**UGT73C5, UDP-glycosyltransferase 73C5, Arabidopsis thaliana [Q9ZQ94]**

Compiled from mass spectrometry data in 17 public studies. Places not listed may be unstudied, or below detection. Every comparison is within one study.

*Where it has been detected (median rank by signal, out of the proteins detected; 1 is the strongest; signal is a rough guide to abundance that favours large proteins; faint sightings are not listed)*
- shoot  no. 1700 of 6100 (2 studies, 1300 to 2100)
- whole plant  no. 2500 of 5600 (4 studies, 1600 to 6000)
- leaf  no. 2500 of 3700 (1 study)
- seedling  no. 3100 of 5200 (8 studies, middle half 2600 to 3500)

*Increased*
- ciaf1-1 mutant vs wild type Col-0 — leaves of mature rosette of Arabidopsis thaliana — 1.8× (n=2)
- 24 h white light vs 0 h (etiolated) — whole seedlings of Arabidopsis thaliana Col-0 grown 3 days in the dark — 2.6× (n=3)
- 48 h white light vs 0 h (etiolated) — whole seedlings of Arabidopsis thaliana Col-0 grown 3 days in the dark — 4.4× (n=3)
- 72 h white light vs 0 h (etiolated) — whole seedlings of Arabidopsis thaliana Col-0 grown 3 days in the dark — 3.5× (n=3)
- 96 h white light vs 0 h (etiolated) — whole seedlings of Arabidopsis thaliana Col-0 grown 3 days in the dark — 3.3× (n=3)
- lon1-1 mutant vs wild type Col-0 — 8-day-old dark-grown seedlings of Arabidopsis thaliana — 6.8× (n=3)
- proUBQ10::sfGFP-MfnG (OMY-producing) vs wild type — shoots of 14-day-old Arabidopsis thaliana seedlings grown on MS Gelzan plates — 2.2× (n=3)
- nitrogen starvation vs control with nitrogen — Arabidopsis thaliana Col-0 plants — 1.7× (n=4)
- nitrogen starvation vs control with nitrogen, in atg5 knockout — Arabidopsis thaliana plants — 2.3× (n=4)
- nitrogen starvation vs control with nitrogen, in atg7 knockout — Arabidopsis thaliana plants — 3.1× (n=4)
- nitrogen starvation vs control with nitrogen, in atg8 nine-gene mutant — Arabidopsis thaliana plants — 4.3× (n=4)